Two days versus the start of adipogenic induction in human mesenchymal stem cells

Untreated human mesenchymal stem cells were compared after two days of an adipogenic differentiation protocol against cells at day 0. This window covers the earliest commitment steps, when cells stop dividing and begin switching on the transcription factors and lipid-handling genes of fat cells.

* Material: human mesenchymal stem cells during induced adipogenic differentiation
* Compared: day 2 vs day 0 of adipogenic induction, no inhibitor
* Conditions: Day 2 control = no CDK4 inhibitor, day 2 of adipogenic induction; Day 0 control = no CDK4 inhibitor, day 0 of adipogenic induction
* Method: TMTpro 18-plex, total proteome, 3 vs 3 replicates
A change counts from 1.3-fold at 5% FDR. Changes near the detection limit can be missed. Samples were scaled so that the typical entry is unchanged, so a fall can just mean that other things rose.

Of 6259 proteins tested, 102 were higher and 88 lower in “Day 2 control” than in “Day 0 control”.

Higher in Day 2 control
* All-trans-retinol dehydrogenase [NAD(+)] ADH1B (ADH1B): 11-fold, q=0.01
* Perilipin-4 (PLIN4): 8.9-fold, q=0.01
* Protein-tyrosine kinase 2-beta (PTK2B): 7-fold, q=0.04
* Polyunsaturated fatty acid lipoxygenase ALOX15B (ALOX15B): 6.9-fold, q=0.01
* Fatty acid-binding protein, adipocyte (FABP4): 6.6-fold, q=0.01
* Plasma protease C1 inhibitor (SERPING1): 6.6-fold, q=0.006
* Coiled-coil domain-containing protein 69 (CCDC69): 6.1-fold, q=0.03
* CCAAT/enhancer-binding protein delta (CEBPD): 6-fold, q=0.004
* Apolipoprotein E (APOE): 6-fold, q=0.01
* Nuclear protein 1 (NUPR1): 5.9-fold, q=0.02
* Stomatin (STOM): 4.9-fold, q=0.01
* Histone H1.10 (H1-10): 4.4-fold, q=0.02
* Rho-related GTP-binding protein RhoB (RHOB): 4.4-fold, q=0.01
* Thiol S-methyltransferase TMT1A (TMT1A): 4.2-fold, q=0.03
* Cytokine receptor-like factor 1 (CRLF1): 4.2-fold, q=0.01
* Kynureninase (KYNU): 4-fold, q=0.03
* Pentraxin-related protein PTX3 (PTX3): 3.9-fold, q=0.01
* Complement C3 (C3): 3.9-fold, q=0.01
* Plasma membrane ascorbate-dependent reductase CYBRD1 (CYBRD1): 3.7-fold, q=0.01
* Olfactomedin-like protein 3 (OLFML3): 3.6-fold, q=0.03
* Phospholipid phosphatase 3 (PLPP3): 3.6-fold, q=0.01
* Aldehyde oxidase (AOX1): 3.4-fold, q=0.006
* Protein O-mannosyl-transferase TMTC1 (TMTC1): 3.4-fold, q=0.02
* Programmed cell death protein 4 (PDCD4): 3.3-fold, q=0.01
* Plexin-D1 (PLXND1): 3.3-fold, q=0.02
* Sushi repeat-containing protein SRPX (SRPX): 3.3-fold, q=0.01
* Alpha-crystallin B chain (CRYAB): 3.2-fold, q=0.03
* Synaptopodin (SYNPO): 3.2-fold, q=0.03
* Acyl-CoA (8-3)-desaturase (FADS1): 3-fold, q=0.03
* TSC22 domain family protein 3 (TSC22D3): 2.9-fold, q=0.05
* Organic cation/carnitine transporter 2 (SLC22A5): 2.9-fold, q=0.05
* Glypican-6 (GPC6): 2.9-fold, q=0.01
* Mesoderm-specific transcript homolog protein (MEST): 2.9-fold, q=0.02
* Anthrax toxin receptor 1 (ANTXR1): 2.9-fold, q=0.01
* Periplakin (PPL): 2.9-fold, q=0.02
* Methanethiol oxidase (SELENBP1): 2.9-fold, q=0.02
* ADAMTS-like protein 4 (ADAMTSL4): 2.8-fold, q=0.01
* Aldo-keto reductase family 1 member C3 (AKR1C3): 2.8-fold, q=0.01
* Carbonic anhydrase 12 (CA12): 2.8-fold, q=0.02
* ABC-type organic anion transporter ABCA8 (ABCA8): 2.8-fold, q=0.04
* Ras-related protein Rab-7L1 (RAB29): 2.8-fold, q=0.03
* Long-chain-fatty-acid--CoA ligase 1 (ACSL1): 2.7-fold, q=0.01
* Short-chain specific acyl-CoA dehydrogenase, mitochondrial (ACADS): 2.7-fold, q=0.02
* 3-ketodihydrosphingosine reductase (KDSR): 2.7-fold, q=0.02
* Transforming growth factor beta receptor type 3 (TGFBR3): 2.6-fold, q=0.03
* Medium-chain acyl-CoA ligase ACSF2, mitochondrial (ACSF2): 2.6-fold, q=0.02
* Plexin-B1 (PLXNB1): 2.6-fold, q=0.02
* Glutamate dehydrogenase 2, mitochondrial (GLUD2): 2.5-fold, q=0.04
* Glutathione hydrolase 5 proenzyme (GGT5): 2.5-fold, q=0.05
* Carboxypeptidase M (CPM): 2.5-fold, q=0.04
* Complement C1r subcomponent-like protein (C1RL): 2.5-fold, q=0.01
* Nicotinamide phosphoribosyltransferase (NAMPT): 2.5-fold, q=0.007
* Equilibrative nucleobase transporter 1 (SLC43A3): 2.5-fold, q=0.01
* Nidogen-1 (NID1): 2.4-fold, q=0.01
* Molybdenum cofactor biosynthesis protein 1 (MOCS1): 2.4-fold, q=0.04
* Propionyl-CoA carboxylase alpha chain, mitochondrial (PCCA): 2.4-fold, q=0.03
* DnaJ homolog subfamily B member 2 (DNAJB2): 2.4-fold, q=0.04
* Prosaposin (PSAP): 2.3-fold, q=0.01
* Methylmalonate-semialdehyde/malonate-semialdehyde dehydrogenase [acylating], mitochondrial (ALDH6A1): 2.3-fold, q=0.03
* Actin-binding protein WASF3 (WASF3): 2.3-fold, q=0.03
* Sorbin and SH3 domain-containing protein 2 (SORBS2): 2.3-fold, q=0.02
* Beta-hexosaminidase subunit alpha (HEXA): 2.2-fold, q=0.02
* Ras-related protein Rab-4A (RAB4A): 2.2-fold, q=0.04
* Neprilysin (MME): 2.2-fold, q=0.01
* Pre-B-cell leukemia transcription factor-interacting protein 1 (PBXIP1): 2.1-fold, q=0.01
* Hydroxymethylglutaryl-CoA lyase, mitochondrial (HMGCL): 2.1-fold, q=0.02
* ATP synthase peripheral stalk subunit d, mitochondrial (ATP5PD): 2.1-fold, q=0.05
* Receptor-type tyrosine-protein phosphatase gamma (PTPRG): 2.1-fold, q=0.04
* Ras-related protein R-Ras2 (RRAS2): 2.1-fold, q=0.03
* 3-hydroxyisobutyrate dehydrogenase, mitochondrial (HIBADH): 2.1-fold, q=0.02
* Neuropilin-2 (NRP2): 2-fold, q=0.04
* Lysosomal alpha-glucosidase (GAA): 2-fold, q=0.03
* Interleukin-1 receptor-associated kinase 3 (IRAK3): 2-fold, q=0.03
* Delta(3,5)-Delta(2,4)-dienoyl-CoA isomerase, mitochondrial (ECH1): 2-fold, q=0.02
* Insulin-like growth factor-binding protein 4 (IGFBP4): 2-fold, q=0.04
* Lipoamide acyltransferase component of branched-chain alpha-keto acid dehydrogenase complex, mitochondrial (DBT): 2-fold, q=0.02
* Methylmalonic aciduria type A protein, mitochondrial (MMAA): 1.9-fold, q=0.04
* Latent-transforming growth factor beta-binding protein 4 (LTBP4): 1.9-fold, q=0.03
* Long-chain fatty acid transport protein 1 (SLC27A1): 1.9-fold, q=0.03
* D-glutamate cyclase, mitochondrial (DGLUCY): 1.9-fold, q=0.02
* Fatty acyl-CoA reductase 1 (FAR1): 1.9-fold, q=0.03
* Serine hydrolase BPHL (BPHL): 1.9-fold, q=0.04
* NADH dehydrogenase [ubiquinone] 1 alpha subcomplex subunit 9, mitochondrial (NDUFA9): 1.9-fold, q=0.05
* Plasma membrane calcium-transporting ATPase 4 (ATP2B4): 1.9-fold, q=0.02
* Catalase (CAT): 1.9-fold, q=0.02
* Wolframin (WFS1): 1.9-fold, q=0.04
* Lysosomal Pro-X carboxypeptidase (PRCP): 1.9-fold, q=0.02
* Heat shock 70 kDa protein 4L (HSPA4L): 1.8-fold, q=0.02
* Band 4.1-like protein 3 (EPB41L3): 1.8-fold, q=0.05
* Syntenin-1 (SDCBP): 1.8-fold, q=0.02
* DNA polymerase zeta catalytic subunit (REV3L): 1.8-fold, q=0.03
* Tensin-2 (TNS2): 1.8-fold, q=0.02
* Talin-2 (TLN2): 1.7-fold, q=0.03
* Mitochondrial 10-formyltetrahydrofolate dehydrogenase (ALDH1L2): 1.7-fold, q=0.04
* Prenylcysteine oxidase 1 (PCYOX1): 1.7-fold, q=0.02
* ATP synthase peripheral stalk subunit F6, mitochondrial (ATP5PF): 1.7-fold, q=0.04
* Cullin-4B (CUL4B): 1.7-fold, q=0.03
* Putative glutamine amidotransferase-like class 1 domain-containing protein 3B, mitochondrial (GATD3B): 1.7-fold, q=0.03
* Collagen alpha-1(III) chain (COL3A1): 1.7-fold, q=0.03
* Inositol 1,4,5-trisphosphate-gated calcium channel ITPR2 (ITPR2): 1.6-fold, q=0.05
* Tensin-1 (TNS1): 1.6-fold, q=0.03
* Reversion-inducing cysteine-rich protein with Kazal motifs (RECK): 1.5-fold, q=0.05

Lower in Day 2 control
* Targeting protein for Xklp2 (TPX2): 7.8-fold, q=0.004
* Semaphorin-7A (SEMA7A): 7-fold, q=0.004
* Transforming acidic coiled-coil-containing protein 3 (TACC3): 5.9-fold, q=0.01
* Rac GTPase-activating protein 1 (RACGAP1): 5.8-fold, q=0.03
* Ribonucleoside-diphosphate reductase subunit M2 (RRM2): 5.4-fold, q=0.01
* Anillin (ANLN): 4.9-fold, q=0.004
* Metallothionein-1M (MT1M): 4.4-fold, q=0.02
* Chromosome-associated kinesin KIF4A (KIF4A): 4.1-fold, q=0.02
* Thymidine kinase, cytosolic (TK1): 4-fold, q=0.01
* Disks large-associated protein 5 (DLGAP5): 3.9-fold, q=0.02
* Keratin, type I cytoskeletal 19 (KRT19): 3.7-fold, q=0.01
* C-X-C motif chemokine 5 (CXCL5): 3.7-fold, q=0.05
* Proliferation marker protein Ki-67 (MKI67): 3.7-fold, q=0.01
* Hepatocyte growth factor (HGF): 3.4-fold, q=0.01
* Smoothelin (SMTN): 3.4-fold, q=0.01
* DNA topoisomerase 2-alpha (TOP2A): 3.3-fold, q=0.01
* Probable E3 ubiquitin-protein ligase HERC6 (HERC6): 3.2-fold, q=0.01
* Metallothionein-2 (MT2A): 3.1-fold, q=0.02
* Cyclin-dependent kinase 1 (CDK1): 3.1-fold, q=0.02
* Melanophilin (MLPH): 3-fold, q=0.04
* Kinetochore protein NDC80 homolog (NDC80): 2.9-fold, q=0.02
* Histone-lysine N-methyltransferase EZH2 (EZH2): 2.7-fold, q=0.01
* Kinesin-like protein KIF2C (KIF2C): 2.7-fold, q=0.03
* Histone-lysine N-methyltransferase NSD2 (NSD2): 2.6-fold, q=0.03
* CUB domain-containing protein 1 (CDCP1): 2.6-fold, q=0.02
* Neuron navigator 3 (NAV3): 2.6-fold, q=0.01
* DNA replication licensing factor MCM5 (MCM5): 2.6-fold, q=0.03
* Uridine-cytidine kinase 2 (UCK2): 2.5-fold, q=0.05
* Condensin-2 complex subunit G2 (NCAPG2): 2.4-fold, q=0.03
* [F-actin]-monooxygenase MICAL2 (MICAL2): 2.4-fold, q=0.03
* Protein-lysine 6-oxidase (LOX): 2.4-fold, q=0.02
* Importin subunit alpha-1 (KPNA2): 2.4-fold, q=0.02
* Leucine-rich repeat-containing protein 42 (LRRC42): 2.3-fold, q=0.02
* Kinesin-like protein KIF23 (KIF23): 2.3-fold, q=0.05
* MOB kinase activator 3A (MOB3A): 2.3-fold, q=0.04
* Dr1-associated corepressor (DRAP1): 2.3-fold, q=0.01
* Discoidin, CUB and LCCL domain-containing protein 2 (DCBLD2): 2.3-fold, q=0.03
* Bone marrow stromal antigen 2 (BST2): 2.3-fold, q=0.02
* G1/S-specific cyclin-D1 (CCND1): 2.2-fold, q=0.03
* Tensin-3 (TNS3): 2.2-fold, q=0.02
* Thymidylate synthase (TYMS): 2.2-fold, q=0.03
* Protein FRG1 (FRG1): 2.2-fold, q=0.05
* DNA primase large subunit (PRIM2): 2.2-fold, q=0.04
* La-related protein 4 (LARP4): 2.2-fold, q=0.03
* Metallothionein-1E (MT1E): 2.2-fold, q=0.03
* Target of EGR1 protein 1 (TOE1): 2.1-fold, q=0.03
* Lysyl oxidase homolog 2 (LOXL2): 2.1-fold, q=0.01
* Translation initiation factor eIF2 assembly protein (CDC123): 2.1-fold, q=0.04
* Centrosomal P4.1-associated protein (CPAP): 2.1-fold, q=0.05
* Chromatin assembly factor 1 subunit A (CHAF1A): 2.1-fold, q=0.05
* DNA replication licensing factor MCM6 (MCM6): 2.1-fold, q=0.02
* Structural maintenance of chromosomes protein 2 (SMC2): 2-fold, q=0.02
* Death-associated protein kinase 1 (DAPK1): 2-fold, q=0.04
* LIM domain only protein 7 (LMO7): 2-fold, q=0.01
* Bromodomain adjacent to zinc finger domain protein 1A (BAZ1A): 2-fold, q=0.03
* DNA (cytosine-5)-methyltransferase 1 (DNMT1): 2-fold, q=0.04
* Uveal autoantigen with coiled-coil domains and ankyrin repeats (UACA): 2-fold, q=0.03
* Laminin subunit alpha-5 (LAMA5): 1.9-fold, q=0.03
* Desmoplakin (DSP): 1.9-fold, q=0.01
* Centrosomal protein of 170 kDa (CEP170): 1.9-fold, q=0.02
* Protein FAM83G (FAM83G): 1.9-fold, q=0.03
* Serologically defined colon cancer antigen 8 (SDCCAG8): 1.9-fold, q=0.02
* Signal peptide, CUB and EGF-like domain-containing protein 3 (SCUBE3): 1.9-fold, q=0.05
* Nucleolar RNA helicase 2 (DDX21): 1.9-fold, q=0.01
* RNA-binding protein PNO1 (PNO1): 1.9-fold, q=0.01
* Nestin (NES): 1.9-fold, q=0.01
* Glutamine--fructose-6-phosphate aminotransferase [isomerizing] 2 (GFPT2): 1.8-fold, q=0.03
* Antiviral innate immune response receptor RIG-I (RIGI): 1.8-fold, q=0.03
* Sp110 nuclear body protein (SP110): 1.8-fold, q=0.05
* Tetratricopeptide repeat protein 27 (TTC27): 1.8-fold, q=0.03
* Caprin-1 (CAPRIN1): 1.8-fold, q=0.02
* Periostin (POSTN): 1.8-fold, q=0.02
* Structural maintenance of chromosomes protein 4 (SMC4): 1.8-fold, q=0.03
* Glucocorticoid receptor (NR3C1): 1.8-fold, q=0.05
* Triple functional domain protein (TRIO): 1.8-fold, q=0.02
* Protein C10 (C12orf57): 1.7-fold, q=0.04
* Ubiquitin-associated protein 2 (UBAP2): 1.7-fold, q=0.03
* Chondroitin sulfate proteoglycan 4 (CSPG4): 1.7-fold, q=0.03
* Ras-associated and pleckstrin homology domains-containing protein 1 (RAPH1): 1.7-fold, q=0.03
* Ataxin-10 (ATXN10): 1.7-fold, q=0.04
* Transcriptional repressor p66-alpha (GATAD2A): 1.6-fold, q=0.03
* DnaJ homolog subfamily C member 7 (DNAJC7): 1.6-fold, q=0.03
* Alpha-taxilin (TXLNA): 1.6-fold, q=0.04
* Dystonin (DST): 1.5-fold, q=0.03
* Fibronectin type III domain-containing protein 3B (FNDC3B): 1.5-fold, q=0.05
* Trophoblast glycoprotein (TPBG): 1.5-fold, q=0.05
* TATA element modulatory factor (TMF1): 1.5-fold, q=0.04
* Vigilin (HDLBP): 1.4-fold, q=0.05

Rising proteins include the early adipogenic transcription factor CEBPD and lipid-droplet and fatty acid proteins such as perilipin-4, FABP4, APOE, FADS1 and ALOX15B. Falling proteins are dominated by mitosis and DNA replication machinery (TPX2, TOP2A, Ki-67, CDK1, MCM5, RRM2, NDC80), together with cyclin D1, consistent with exit from the cell cycle.